## Proteome of human HCT116 colorectal cancer cells [1-543 of 5977]

HCT116 is a colorectal carcinoma cell line with a stable, near-diploid karyotype, widely used for omics work. Cells were transfected with either a control siRNA or an siRNA against ADAM9, a cell-surface metalloproteinase that sheds the ectodomains of membrane proteins. Whole-cell proteins were digested and quantified with isobaric tags. This page pools both conditions to describe what the cells contain overall.

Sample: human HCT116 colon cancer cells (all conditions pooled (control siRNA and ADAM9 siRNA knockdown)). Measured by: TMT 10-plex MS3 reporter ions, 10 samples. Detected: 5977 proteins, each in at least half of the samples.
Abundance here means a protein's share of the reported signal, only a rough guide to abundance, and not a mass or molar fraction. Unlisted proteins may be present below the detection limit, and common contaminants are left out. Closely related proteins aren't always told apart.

| gene | accession | amount (%) |
| --- | --- | --- |
| ACTB | P60709 | 1.7 |
| HSP90AB1 | P08238 | 1.3 |
| ENO1 | P06733 | 1.1 |
| AHNAK | Q09666 | 0.99 |
| TUBA1C | Q9BQE3 | 0.93 |
| GAPDH | P04406 | 0.89 |
| HSPD1 | P10809 | 0.86 |
| HSPA8 | P11142 | 0.78 |
| EZR | P15311 | 0.68 |
| PRDX1 | Q06830 | 0.65 |
| EEF2 | P13639 | 0.64 |
| HSPA5 | P11021 | 0.62 |
| PKM | P14618 | 0.6 |
| KRT8 | P05787 | 0.57 |
| MYH9 | P35579 | 0.56 |
| H2BC5/H2BC9/H2BC15/… | P58876 | 0.56 |
| TUBB4B | P68371 | 0.52 |
| H1-4/H1-3 | P10412 | 0.43 |
| P4HB | P07237 | 0.42 |
| PPIA | P62937 | 0.42 |
| EEF1A1/EEF1A1P5 | P68104 | 0.4 |
| HSPA9 | P38646 | 0.39 |
| LMNA | P02545 | 0.38 |
| FLNA | P21333 | 0.38 |
| PFN1 | P07737 | 0.38 |
| LDHB | P07195 | 0.37 |
| NCL | P19338 | 0.37 |
| YWHAE | P62258 | 0.37 |
| FASN | P49327 | 0.35 |
| TPI1 | P60174 | 0.35 |
| CCT8 | P50990 | 0.34 |
| ANXA2/ANXA2P2 | P07355 | 0.33 |
| ACTN4 | O43707 | 0.32 |
| LDHA | P00338 | 0.31 |
| FLNB | O75369 | 0.31 |
| ALDOA | P04075 | 0.3 |
| XRCC6 | P12956 | 0.29 |
| CLTC | Q00610 | 0.29 |
| PRKDC | P78527 | 0.29 |
| DYNC1H1 | Q14204 | 0.29 |
| NPM1 | P06748 | 0.28 |
| HSP90B1 | P14625 | 0.27 |
| ANXA1 | P04083 | 0.27 |
| LRPPRC | P42704 | 0.26 |
| HSP90AA1 | P07900 | 0.26 |
| EEF1G | P26641 | 0.26 |
| AKAP12 | Q02952 | 0.26 |
| PGK1 | P00558 | 0.26 |
| PDIA3 | P30101 | 0.25 |
| NME2 | P22392 | 0.25 |
| HNRNPC | P07910 | 0.25 |
| TKT | P29401 | 0.24 |
| PDIA4 | P13667 | 0.24 |
| STIP1 | P31948 | 0.24 |
| MDH2 | P40926 | 0.24 |
| XRCC5 | P13010 | 0.24 |
| HSPA4 | P34932 | 0.24 |
| CCT5 | P48643 | 0.24 |
| RPS3 | P23396 | 0.24 |
| ATP5F1A | P25705 | 0.23 |
| RPL4 | P36578 | 0.23 |
| HSPA1A/HSPA1B | P0DMV8 | 0.22 |
| UBA1 | P22314 | 0.22 |
| HNRNPU | Q00839 | 0.22 |
| CCT4 | P50991 | 0.22 |
| RPLP0/RPLP0P6 | P05388 | 0.22 |
| DDX21 | Q9NR30 | 0.22 |
| VDAC1 | P21796 | 0.22 |
| RPL13A | P40429 | 0.21 |
| RPLP2 | P05387 | 0.21 |
| HNRNPM | P52272 | 0.21 |
| PLEC | Q15149 | 0.21 |
| AHCY | P23526 | 0.21 |
| HNRNPA2B1 | P22626 | 0.21 |
| TUFM | P49411 | 0.2 |
| H4C1 | P62805 | 0.2 |
| SYNCRIP | O60506 | 0.2 |
| PA2G4 | Q9UQ80 | 0.2 |
| CFL1 | P23528 | 0.2 |
| RPS2 | P15880 | 0.2 |
| ATP5F1B | P06576 | 0.19 |
| CCT2 | P78371 | 0.19 |
| VCP | P55072 | 0.19 |
| TOP1 | P11387 | 0.19 |
| KRT18 | P05783 | 0.19 |
| CCT7 | Q99832 | 0.19 |
| DKFZp686J1372 | Q5HYB6 | 0.19 |
| TUBB | P07437 | 0.18 |
| B4DE59 | B4DE59 | 0.18 |
| RAN | P62826 | 0.18 |
| RPL7A | P62424 | 0.18 |
| B4DVJ0 | B4DVJ0 | 0.18 |
| CCT6A | P40227 | 0.18 |
| VCL | P18206 | 0.17 |
| PARP1 | P09874 | 0.17 |
| IQGAP1 | P46940 | 0.17 |
| PABPC1 | P11940 | 0.17 |
| YWHAZ | P63104 | 0.17 |
| HSPE1 | P61604 | 0.17 |
| EPRS1 | P07814 | 0.17 |
| RPL23A | P62750 | 0.17 |
| EIF4A1 | P60842 | 0.17 |
| HNRNPD | Q14103 | 0.16 |
| YARS1 | P54577 | 0.16 |
| SERBP1 | Q8NC51 | 0.16 |
| FKBP4 | Q02790 | 0.16 |
| AARS1 | P49588 | 0.16 |
| PGAM1 | P18669 | 0.16 |
| RPL10A | P62906 | 0.16 |
| PTMA | P06454 | 0.16 |
| PHB2 | Q99623 | 0.16 |
| ACLY | P53396 | 0.15 |
| CCT3 | P49368 | 0.15 |
| TCP1 | P17987 | 0.15 |
| PSMD2 | Q13200 | 0.15 |
| PRPF8 | Q6P2Q9 | 0.15 |
| HNRNPK | P61978 | 0.15 |
| RPL7 | P18124 | 0.15 |
| RACK1 | P63244 | 0.15 |
| MKI67 | P46013 | 0.15 |
| VDAC2 | P45880 | 0.15 |
| PAICS | P22234 | 0.14 |
| SLC25A5 | P05141 | 0.14 |
| MAP4 | P27816 | 0.14 |
| EIF3A | Q14152 | 0.14 |
| GCN1 | Q92616 | 0.14 |
| RUVBL2 | Q9Y230 | 0.14 |
| EEF1D | E9PRY8 | 0.13 |
| PRDX5 | P30044 | 0.13 |
| RRBP1 | Q9P2E9 | 0.13 |
| NUDC | Q9Y266 | 0.13 |
| PSAT1 | Q9Y617 | 0.13 |
| RPL24 | P83731 | 0.13 |
| RUVBL1 | Q9Y265 | 0.13 |
| DDX5 | P17844 | 0.13 |
| SLC3A2 | B4E2Z3 | 0.13 |
| RPS8 | P62241 | 0.13 |
| HYOU1 | Q9Y4L1 | 0.13 |
| RPS3A | P61247 | 0.13 |
| RPS6 | P62753 | 0.13 |
| DHX9 | Q08211 | 0.13 |
| PRDX6 | P30041 | 0.13 |
| RPS13 | P62277 | 0.13 |
| NPEPPS | P55786 | 0.13 |
| RPS4X | P62701 | 0.13 |
| TARS1 | P26639 | 0.13 |
| IMPDH2 | P12268 | 0.12 |
| PPIB | P23284 | 0.12 |
| LTA4H | P09960 | 0.12 |
| PYGL | P06737 | 0.12 |
| LGALS1 | P09382 | 0.12 |
| HSPH1 | Q92598 | 0.12 |
| ANXA3 | P12429 | 0.12 |
| EIF4G1 | Q04637 | 0.12 |
| GARS1 | P41250 | 0.12 |
| PRMT1 | Q99873 | 0.12 |
| LMNB1 | P20700 | 0.12 |
| B4DY32 | B4DY32 | 0.12 |
| CBX3 | Q13185 | 0.12 |
| RPS16 | P62249 | 0.12 |
| RPL23 | P62829 | 0.12 |
| ATP1A1 | P05023 | 0.12 |
| RPL5 | P46777 | 0.12 |
| PHB1 | P35232 | 0.12 |
| ST13/ST13P5 | P50502 | 0.12 |
| DHX15 | O43143 | 0.12 |
| TXN | P10599 | 0.11 |
| RPS9 | P46781 | 0.11 |
| SNRNP200 | O75643 | 0.11 |
| RPL18A | Q02543 | 0.11 |
| RPL13 | P26373 | 0.11 |
| IARS1 | P41252 | 0.11 |
| CAP1 | Q01518 | 0.11 |
| PCBP1 | Q15365 | 0.11 |
| PCNA | P12004 | 0.11 |
| RPS27A | P62979 | 0.11 |
| STMN1 | P16949 | 0.11 |
| RSL1D1 | O76021 | 0.11 |
| TALDO1 | P37837 | 0.11 |
| PARK7 | Q99497 | 0.11 |
| KPNB1 | Q14974 | 0.11 |
| RAB1A | P62820 | 0.11 |
| HMGB1/HMGB1P1 | P09429 | 0.11 |
| VARS1 | P26640 | 0.11 |
| CPOX | P36551 | 0.11 |
| TPR | P12270 | 0.11 |
| CANX | P27824 | 0.11 |
| RPL18 | Q07020 | 0.11 |
| RPL12 | P30050 | 0.1 |
| TCOF1 | Q13428 | 0.1 |
| HNRNPAB | Q99729 | 0.1 |
| HDGF | P51858 | 0.1 |
| RPS19 | P39019 | 0.1 |
| GOT2 | P00505 | 0.1 |
| RPS25 | P62851 | 0.1 |
| PFKP | Q01813 | 0.1 |
| RPSA | P08865 | 0.1 |
| RPN1 | P04843 | 0.1 |
| RPL6 | Q02878 | 0.1 |
| KHSRP | Q92945 | 0.1 |
| RPL11 | P62913 | 0.1 |
| EEF1B2 | P24534 | 0.1 |
| RPL3 | P39023 | 0.1 |
| TPT1 | P13693 | 0.1 |
| ARF1 | P84077 | 0.1 |
| HMGA1 | P17096 | 0.099 |
| KIF5B | P33176 | 0.098 |
| CALM1/CALM2/CALM3 | P0DP23 | 0.098 |
| PCBP2 | Q15366 | 0.097 |
| TRAP1 | Q9BV61 | 0.097 |
| GANAB | Q14697 | 0.097 |
| PSMC2 | P35998 | 0.097 |
| RPS18 | P62269 | 0.097 |
| RPL10 | P27635 | 0.097 |
| CSE1L | P55060 | 0.096 |
| RARS1 | P54136 | 0.096 |
| MDH1 | P40925 | 0.096 |
| GDI2 | P50395 | 0.096 |
| UBE2N/UBE2NL | P61088 | 0.094 |
| RPS11 | P62280 | 0.093 |
| CTNNA1 | P35221 | 0.093 |
| MTHFD1 | P11586 | 0.092 |
| IGF2BP3 | O00425 | 0.092 |
| PGD | P52209 | 0.091 |
| EIF5B | O60841 | 0.091 |
| HADHA | P40939 | 0.091 |
| SFN | P31947 | 0.09 |
| CDC37 | Q16543 | 0.09 |
| RANBP2 | P49792 | 0.09 |
| PDCD6IP | Q8WUM4 | 0.09 |
| GSTP1 | P09211 | 0.09 |
| MSN | P26038 | 0.089 |
| EIF5A/EIF5AL1 | P63241 | 0.089 |
| S100A6 | P06703 | 0.089 |
| GART | P22102 | 0.088 |
| TRIM28 | Q13263 | 0.088 |
| ETFA | P13804 | 0.088 |
| ANXA5 | P08758 | 0.088 |
| PRKCSH | P14314 | 0.088 |
| RAB7A | P51149 | 0.087 |
| SPTAN1 | Q13813 | 0.087 |
| YWHAG | P61981 | 0.087 |
| SF3A1 | Q15459 | 0.087 |
| F4ZW66 | F4ZW66 | 0.087 |
| PRDX2 | P32119 | 0.087 |
| RPS10-NUDT3 | A0A1W2PQS6 | 0.086 |
| PSME1 | Q06323 | 0.086 |
| RPL28 | P46779 | 0.085 |
| CLIC1 | O00299 | 0.085 |
| SUPT16H | Q9Y5B9 | 0.085 |
| A8K6Q8 | A8K6Q8 | 0.084 |
| HSPB1 | P04792 | 0.084 |
| RPL31 | P62899 | 0.084 |
| PSMD1 | Q99460 | 0.084 |
| MTAP | Q13126 | 0.084 |
| CAD | P27708 | 0.084 |
| TLN1 | Q9Y490 | 0.083 |
| RPL27 | P61353 | 0.083 |
| SFPQ | P23246 | 0.083 |
| PLIN3 | O60664 | 0.083 |
| PSMA1 | P25786 | 0.083 |
| ITGB1 | P05556 | 0.083 |
| HNRNPA0 | Q13151 | 0.082 |
| COPA | P53621 | 0.082 |
| HNRNPR | O43390 | 0.081 |
| RBMX | P38159 | 0.081 |
| EIF4G2 | D3DQV9 | 0.081 |
| SND1 | Q7KZF4 | 0.081 |
| RPLP1 | P05386 | 0.08 |
| MYL6 | P60660 | 0.08 |
| DDB1 | Q16531 | 0.08 |
| SF3B1 | O75533 | 0.08 |
| IPO5 | O00410 | 0.079 |
| NONO | Q15233 | 0.079 |
| LRRC59 | Q96AG4 | 0.079 |
| RPL9 | P32969 | 0.079 |
| DNAJB1 | P25685 | 0.079 |
| DARS1 | P14868 | 0.079 |
| PSMD13 | Q9UNM6 | 0.079 |
| CS | O75390 | 0.078 |
| RPS7 | P62081 | 0.078 |
| FSCN1 | Q16658 | 0.078 |
| MYOF | Q9NZM1 | 0.078 |
| PPA1 | Q15181 | 0.078 |
| LARS1 | Q9P2J5 | 0.077 |
| PSMD11 | O00231 | 0.076 |
| H2AC14/H2AJ/H2AC11/… | Q99878 | 0.076 |
| PSMC3 | P17980 | 0.076 |
| ILF2 | Q12905 | 0.076 |
| CACYBP | Q9HB71 | 0.076 |
| PSMC5 | P62195 | 0.076 |
| CAND1 | Q86VP6 | 0.075 |
| UQCRC2 | P22695 | 0.074 |
| PHGDH | O43175 | 0.074 |
| CALR | P27797 | 0.074 |
| DDX17 | Q92841 | 0.074 |
| PSMD3 | O43242 | 0.074 |
| SHMT2 | P34897 | 0.074 |
| RPS12 | P25398 | 0.074 |
| GOT1 | P17174 | 0.073 |
| CHORDC1 | Q9UHD1 | 0.073 |
| SERPINH1 | P50454 | 0.073 |
| ABCE1 | P61221 | 0.073 |
| KARS1 | Q15046 | 0.073 |
| SOD1 | P00441 | 0.072 |
| CCAR2 | Q8N163 | 0.072 |
| HNRNPL | P14866 | 0.072 |
| SF3B3 | Q15393 | 0.072 |
| ALDH1A3 | P47895 | 0.071 |
| DDX46 | Q7L014 | 0.071 |
| SF3B2 | Q13435 | 0.071 |
| EFTUD2 | Q15029 | 0.071 |
| NAP1L1 | P55209 | 0.071 |
| EIF3L | Q9Y262 | 0.071 |
| KRT19 | P08727 | 0.07 |
| RPL17 | P18621 | 0.07 |
| API5 | Q9BZZ5 | 0.07 |
| AP2B1 | P63010 | 0.07 |
| ACAT1 | P24752 | 0.069 |
| NOLC1 | Q14978 | 0.069 |
| ACTN1 | P12814 | 0.069 |
| SPTBN1 | Q01082 | 0.069 |
| RPS15 | P62841 | 0.069 |
| RPL15 | P61313 | 0.069 |
| XPO1 | O14980 | 0.069 |
| IMMT | Q16891 | 0.069 |
| RAD23B | P54727 | 0.068 |
| ATIC | P31939 | 0.068 |
| ALDOC | P09972 | 0.068 |
| ACADVL | P49748 | 0.068 |
| SLC25A10 | Q9UBX3 | 0.068 |
| FARSB | Q9NSD9 | 0.067 |
| HARS1 | P12081 | 0.067 |
| CKB | P12277 | 0.067 |
| EIF4A3 | P38919 | 0.067 |
| MTDH | Q86UE4 | 0.067 |
| EIF3B | P55884 | 0.067 |
| RPL35A | P18077 | 0.066 |
| SRSF1 | Q07955 | 0.066 |
| STRAP | Q9Y3F4 | 0.066 |
| RPL27A | P46776 | 0.066 |
| PUF60 | Q9UHX1 | 0.066 |
| PPP2R1A | P30153 | 0.065 |
| RBBP7 | Q16576 | 0.065 |
| ATP2A2 | P16615 | 0.065 |
| CARS1 | P49589 | 0.064 |
| HNRNPF | P52597 | 0.064 |
| GLOD4 | Q9Y3E8 | 0.064 |
| RPL21 | P46778 | 0.064 |
| PYCR1 | P32322 | 0.064 |
| IDH1 | O75874 | 0.064 |
| ATP5PO | P48047 | 0.064 |
| SLC25A3 | Q00325 | 0.064 |
| PSIP1 | O75475 | 0.063 |
| PTGES3 | Q15185 | 0.063 |
| SMARCA5 | O60264 | 0.063 |
| NUMA1 | Q7Z757 | 0.063 |
| ADH5 | P11766 | 0.062 |
| EIF2S2 | P20042 | 0.062 |
| H2AX/H2AC21/H2AC1 | P16104 | 0.062 |
| G3BP1 | Q13283 | 0.061 |
| H2AZ2/H2AZ1 | Q71UI9 | 0.061 |
| PRDX3 | P30048 | 0.061 |
| TPD52L2 | O43399 | 0.061 |
| LAP3 | P28838 | 0.06 |
| G6PD | P11413 | 0.06 |
| NOP2 | P46087 | 0.06 |
| DLD | P09622 | 0.06 |
| PTBP1 | A0A0U1RRM4 | 0.059 |
| BSG | P35613 | 0.059 |
| RHOA | P61586 | 0.059 |
| RAB11B | Q15907 | 0.059 |
| DDX39B | Q13838 | 0.059 |
| SEPTIN9 | Q9UHD8 | 0.059 |
| RANGAP1 | P46060 | 0.059 |
| PEBP1 | P30086 | 0.058 |
| NARS1 | O43776 | 0.058 |
| FABP5 | Q01469 | 0.058 |
| LETM1 | O95202 | 0.058 |
| WDR1 | O75083 | 0.058 |
| GLUD1/GLUD2 | P00367 | 0.058 |
| OLA1 | Q9NTK5 | 0.058 |
| RTCB | Q9Y3I0 | 0.058 |
| NAA15 | Q9BXJ9 | 0.057 |
| SET/SETSIP | Q01105 | 0.057 |
| ATAD3A | Q9NVI7 | 0.057 |
| ANP32A | P39687 | 0.057 |
| EPHA2 | P29317 | 0.057 |
| ANXA6 | E5RK69 | 0.057 |
| EIF2S3/EIF2S3B | P41091 | 0.057 |
| PDIA6 | Q15084 | 0.057 |
| CKAP4 | Q07065 | 0.057 |
| HNRNPH1 | P31943 | 0.057 |
| SNRNP70 | P08621 | 0.056 |
| MYBBP1A | Q9BQG0 | 0.056 |
| FH | P07954 | 0.056 |
| RPS15A | P62244 | 0.056 |
| RPL29 | P47914 | 0.056 |
| MVP | Q14764 | 0.056 |
| LIMA1 | Q9UHB6 | 0.056 |
| WARS1 | P23381 | 0.056 |
| QARS1 | P47897 | 0.056 |
| CKAP5 | Q14008 | 0.055 |
| LONP1 | P36776 | 0.055 |
| ERP29 | P30040 | 0.055 |
| GFPT1 | Q06210 | 0.055 |
| PSMC1 | P62191 | 0.055 |
| PDHB | P11177 | 0.055 |
| STOML2 | Q9UJZ1 | 0.055 |
| SF3A3 | Q12874 | 0.055 |
| NASP | P49321 | 0.054 |
| RPS23 | P62266 | 0.054 |
| H3C1/H3C15/H3-4 | P68431 | 0.054 |
| ANP32B | Q92688 | 0.054 |
| ACOT7 | O00154 | 0.054 |
| ITPRID2 | P28290 | 0.054 |
| RPS17 | P08708 | 0.053 |
| NSF | P46459 | 0.053 |
| HNRNPA1/HNRNPA1L3 | P09651 | 0.053 |
| VDAC3 | Q9Y277 | 0.053 |
| HADHB | P55084 | 0.052 |
| COX5B | P10606 | 0.052 |
| CAPZA1 | P52907 | 0.052 |
| SSRP1 | Q08945 | 0.052 |
| DIAPH1 | O60610 | 0.052 |
| FBL | P22087 | 0.052 |
| MTPN | P58546 | 0.052 |
| SNRPD2 | P62316 | 0.052 |
| SARS1 | P49591 | 0.052 |
| ATP5F1C | P36542 | 0.052 |
| UBE2V1 | Q13404 | 0.052 |
| CAPRIN1 | Q14444 | 0.051 |
| PDCD11 | Q14690 | 0.051 |
| PSMA6 | P60900 | 0.051 |
| C1QBP | Q07021 | 0.051 |
| BZW1 | Q7L1Q6 | 0.051 |
| LMNB2 | Q03252 | 0.051 |
| NOP56 | O00567 | 0.051 |
| GSTO1 | P78417 | 0.05 |
| RPL34 | P49207 | 0.05 |
| RPL14 | Q6IPH7 | 0.05 |
| ANXA11 | P50995 | 0.05 |
| THRAP3 | Q9Y2W1 | 0.05 |
| CPNE3 | O75131 | 0.05 |
| RPL30 | P62888 | 0.05 |
| MARS1 | P56192 | 0.05 |
| SSB | P05455 | 0.05 |
| GMPS | P49915 | 0.049 |
| PFKM | P08237 | 0.049 |
| DDX3X | O00571 | 0.049 |
| SUMO2/SUMO4 | P61956 | 0.049 |
| HDLBP | Q00341 | 0.049 |
| RANBP1 | P43487 | 0.049 |
| U2AF2 | P26368 | 0.049 |
| AIMP1 | Q12904 | 0.049 |
| DDT/DDTL | P30046 | 0.049 |
| AK2 | P54819 | 0.049 |
| CSDE1 | O75534 | 0.049 |
| TPM4 | P67936 | 0.049 |
| USP7 | Q93009 | 0.048 |
| EIF3C/EIF3CL | Q99613 | 0.048 |
| DDX1 | Q92499 | 0.048 |
| SAFB | Q15424 | 0.048 |
| NAMPT | P43490 | 0.048 |
| SARNP | P82979 | 0.048 |
| FLNC | Q14315 | 0.048 |
| TAF15 | Q92804 | 0.047 |
| SRRM2 | Q9UQ35 | 0.047 |
| DDX18 | Q9NVP1 | 0.047 |
| PSMA7 | O14818 | 0.047 |
| CYCS | P99999 | 0.047 |
| UGGT1 | Q9NYU2 | 0.047 |
| RAC1 | P63000 | 0.047 |
| EIF3E | P60228 | 0.046 |
| HP1BP3 | Q5SSJ5 | 0.046 |
| KHDRBS1 | Q07666 | 0.046 |
| ESD | P10768 | 0.046 |
| SRP68 | Q9UHB9 | 0.046 |
| H1-0 | P07305 | 0.046 |
| RPS14 | P62263 | 0.046 |
| PTMS | P20962 | 0.046 |
| COPG1 | Q9Y678 | 0.046 |
| VAT1 | Q99536 | 0.046 |
| RPL35 | P42766 | 0.046 |
| GTF2I | P78347 | 0.046 |
| ASPH | Q12797 | 0.046 |
| CHD4 | Q14839 | 0.046 |
| NAT10 | Q9H0A0 | 0.046 |
| TBCA | O75347 | 0.046 |
| MTHFD1L | A0A087WVM4 | 0.046 |
| PCK2 | Q16822 | 0.046 |
| ARF4 | P18085 | 0.046 |
| IDE | P14735 | 0.045 |
| KTN1 | Q86UP2 | 0.045 |
| COPB1 | P53618 | 0.045 |
| ETFB | P38117 | 0.045 |
| PLS3 | P13797 | 0.044 |
| AIFM1 | O95831 | 0.044 |
| CAPZB | P47756 | 0.044 |
| DNM1L | O00429 | 0.044 |
| XPNPEP1 | Q9NQW7 | 0.044 |
| EIF3F | O00303 | 0.044 |
| CTTN | Q14247 | 0.044 |
| NUP93 | Q8N1F7 | 0.044 |
| RPL32 | P62910 | 0.044 |
| TXNDC5 | Q8NBS9 | 0.044 |
| B4E0X8 | B4E0X8 | 0.043 |
| DLST | P36957 | 0.043 |
| ADAR | P55265 | 0.043 |
| PGM1 | P36871 | 0.043 |
| ARCN1 | P48444 | 0.043 |
| PAK2 | Q13177 | 0.043 |
| HMGB3 | O15347 | 0.043 |
| RPS24 | P62847 | 0.043 |
| RALY | Q9UKM9 | 0.043 |
| TOMM70 | O94826 | 0.043 |
| EIF2S1 | P05198 | 0.043 |
| MYO1C | O00159 | 0.043 |
| FXR1 | P51114 | 0.042 |
| GSR | P00390 | 0.042 |
| PSMC4 | P43686 | 0.042 |
| CAPN1 | P07384 | 0.042 |
| RNPEP | Q9H4A4 | 0.042 |
| CAMK2D | Q13557 | 0.042 |
| TRIM25 | Q14258 | 0.042 |
| CTNNB1 | P35222 | 0.042 |
| NMT1 | P30419 | 0.042 |
| RBM28 | Q9NW13 | 0.042 |
| UBE2I | P63279 | 0.042 |
| MATR3 | P43243 | 0.041 |
| ACSL5 | Q9ULC5 | 0.041 |
| HNRNPDL | O14979 | 0.041 |
| GLG1 | Q92896 | 0.041 |
| SHTN1 | A0MZ66 | 0.041 |
| GRPEL1 | Q9HAV7 | 0.041 |
| GNB2/GNB4 | P62879 | 0.041 |
| BCAP31 | P51572 | 0.041 |
| MRPL11 | Q9Y3B7 | 0.041 |
| S100A4 | P26447 | 0.041 |
| CNN2 | Q99439 | 0.041 |
| PRMT5 | O14744 | 0.041 |
| VAPA | Q9P0L0 | 0.041 |
| MYH10 | P35580 | 0.041 |

The most abundant proteins are the expected housekeeping set: cytoplasmic actin, tubulins, glycolytic enzymes such as enolase, GAPDH and pyruvate kinase, and chaperones of the HSP90, HSP70 and chaperonin families. Keratin 8 and ezrin ranking high fit the epithelial origin of these cells. The large scaffold protein AHNAK also sits near the top.